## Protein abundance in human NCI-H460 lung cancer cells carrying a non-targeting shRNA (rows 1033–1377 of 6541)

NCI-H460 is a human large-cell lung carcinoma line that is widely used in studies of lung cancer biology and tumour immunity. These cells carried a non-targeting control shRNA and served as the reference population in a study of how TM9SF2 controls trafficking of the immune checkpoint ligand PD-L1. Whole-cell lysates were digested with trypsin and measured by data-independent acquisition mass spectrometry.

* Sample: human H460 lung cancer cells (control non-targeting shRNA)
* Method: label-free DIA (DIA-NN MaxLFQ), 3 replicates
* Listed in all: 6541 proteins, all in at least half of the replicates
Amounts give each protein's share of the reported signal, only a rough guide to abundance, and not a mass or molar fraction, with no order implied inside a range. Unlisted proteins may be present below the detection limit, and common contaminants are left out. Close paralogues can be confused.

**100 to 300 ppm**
ACAA2; ACACA; ACO1; ACOT13; ACTL6A; ACTR1A; ACTR3; ADD1; ADK; ADRM1; ADSS2; AHCYL1; AIMP1; AKR1C2; AKR7A2; ALDH18A1; ALDH1B1; ANKHD1; AP1M1; APOBEC3C; ARF6; ARHGEF2.
ARL3; ARMC1; ARPC4; ARPC5; ASAH1; ASF1A; ASH2L; ATAD3A; ATP1B3; ATP5MK; ATP6V0A1; ATP6V1A; ATP6V1G1; ATXN2L; BAZ1B; BCAT2; BCLAF1; BOP1; BZW2; CA2; CA8; CAPZA1.
CARHSP1; CBX5; CCAR2; CCDC124; CD63; CDK9; CEBPZ; CFAP20; CISD2; CKMT1A; CMC2; CMPK1; CMTR1; CNBP; CNPY2; COG1; COMTD1; COPS4; CORO1B; CPNE3; CRYZ; CSDE1.
CSNK2A2; CTTN; CUL4A; DAXX; DCK; DDX18; DDX27; DDX42; DDX46; DHCR7; DHRS11; DIABLO; DIAPH1; DKC1; DNAJB1; DNAJC11; DNPEP; DPM1; DPP3; DPP7; DRG1; DUS3L.
DYNC1I2; DYNC1LI1; EBNA1BP2; EBP; ECI2; EIF3D; EIF3K; EIF4G2; ELOC; EMG1; ENSA; EPS15; EXOSC1; EXOSC10; EXOSC2; EXOSC6; EXOSC7; EXOSC8; EXOSC9; FAF1; FAHD2A; FAM136A.
FAM98B; FANCL; FHL3; FIP1L1; FKBP2; FLOT1; FLOT2; FUNDC2; GABARAPL2; GALM; GATAD2A; GATD3; GCLM; GCSH; GDI1; GEMIN5; GET4; GFM1; GFUS; GGH; GLB1; GMPR2.
GNB1; GNB1L; GNPDA1; GRB2; GRPEL1; GTF2F1; GTF2I; GTSF1; GUK1; HACD3; HBQ1; HCCS; HRAS; HSD17B10; HSD17B4; HTRA2; IARS2; IGF2BP2; IGF2BP3; IPO4; JPT1; KDM1A.
KIF2C; KPNA2; LACTB2; LAMTOR2; LSM2; LTA4H; LYAR; LYPLAL1; MAP1LC3B2/MAP1LC3B/MAP1LC3A; MAPK14; MARCKSL1; MAT2A; MAT2B; MBNL2; MBOAT7; MCTS1; MESD; MFAP1; MIX23; MLEC; MOGS; MOSPD2.
MRE11; MRPL24; MRPS2; MRPS28; MRPS5; MRPS6; MRRF; MSH2; MT-ATP8; MT-CO2; MTDH; MTHFD1L; MVD; MYL4; MYL6; NAPG; NAPRT; NCAPD2; NCBP1; NCSTN; NDUFA10; NDUFA4.
NDUFA9; NDUFS7; NDUFV2; NECAP2; NHP2; NIP7; NLRP2; NOB1; NOLC1; NPLOC4; NPM3; NQO1; NRDC; NSA2; NSFL1C; NT5C; NUDT21; NUDT5; NUP205; NUP98; PAIP1; PAK2.
PDAP1; PDCD10; PDCD4; PDHB; PDHX; PES1; PFDN5; PFKL; PGM3; PICALM; PITPNB; PKLR; PNO1; PNPO; POLR1C; PPIH; PRPF3; PRPF38A; PRPF6; PSMC6; PSMD4; PSMD8.
PSME1; PSMG2; PSPH; PUS1; PUS7; PWP1; QNG1; RAB2A; RANBP2; RBM3; RDX; RER1; RFC2; RFC4; RHOG; RMDN3; RPF2; RPS27L; RPS29; RPUSD3; RRM2; RRP1.
RRP9; RTCB; RTN3; SAMM50; SCAMP3; SCCPDH; SCIN; SDHB; SEC61A1; SEH1L; SLC25A10; SLC25A11; SLC29A1; SLC35A4; SLC7A1; SLIRP; SMARCE1; SMC1A; SMC2; SMC3; SMU1; SNCG.
SNRNP70; SNW1; SNX6; SON; SPCS3; SPTBN1; SRP54; SRPK1; SRPRA; SRRM2; SRSF10; SRSF5; STAU1; STT3B; STX7; STXBP2; SUGT1; SUPT5H; SYNGR2; TARDBP; TBRG4; TCEA1.
TCERG1; THOC3; THYN1; TIMM10; TIMM8A; TIPRL; TM9SF3; TMCO1; TMED5; TMEM33; TMEM43; TMX1; TOMM5; TPD52L2; TPP2; TPR; TRAPPC3; TRIM25; UBA6; UBL4A; UBR4; UFC1.
UQCRB; USO1; UTP6; VASP; WBP2; WDR12; WDR18; WDR36; WDR46; XPNPEP1; XPO7; XPOT; YTHDF1; ZC3HAV1; ZPR1.